Title: CELE_R10E9.2 – Major sperm protein, Caenorhabditis elegans

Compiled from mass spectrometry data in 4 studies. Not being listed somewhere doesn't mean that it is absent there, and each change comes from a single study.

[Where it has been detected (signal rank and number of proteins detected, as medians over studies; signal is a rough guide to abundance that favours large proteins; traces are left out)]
  whole body: no. 2800 of 5200 (2 studies, 2500 to 3100)

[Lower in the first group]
  day 6 vs day 0, wild type, in insoluble protein aggregates from Caenorhabditis elegans: quantified only in wt D0 (n=3)
  cisplatin (300 ug/ml, 6 h) vs untreated, in sek-1 mutants, in 1-day-old adult Caenorhabditis elegans sek-1 mutant worms: 1.3-fold (n=4)